**Gallus gallus CBY1 – Uncharacterized protein**

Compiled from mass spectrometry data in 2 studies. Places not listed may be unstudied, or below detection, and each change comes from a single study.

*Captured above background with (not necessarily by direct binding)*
- anti-GFP pull-down of PCM1-GFP vs IgG control pull-down, in STIL knockout cells, in pull-downs of centriolar satellites from sucrose gradient fractions of chicken STIL knockout DT40 cells expressing PCM1-GFP: quantified only in anti-GFP PCM1 (n=4)
- anti-GFP pull-down of PCM1-GFP vs IgG control pull-down, in CEP152 knockout cells, in pull-downs of centriolar satellites from sucrose gradient fractions of chicken CEP152 knockout DT40 cells expressing PCM1-GFP: quantified only in anti-GFP PCM1 (n=3)

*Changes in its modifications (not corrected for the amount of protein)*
- S20 phosphorylation (E1BT07): diapause (cold storage at 16 °C for about a week) vs fresh, in chicken embryos (blastoderm): 1.4-fold higher (n=3)
- S20 phosphorylation (E1BT07): 4 h incubation at 37.8 °C vs diapause, in chicken embryos (blastoderm): 1.4-fold lower (n=3)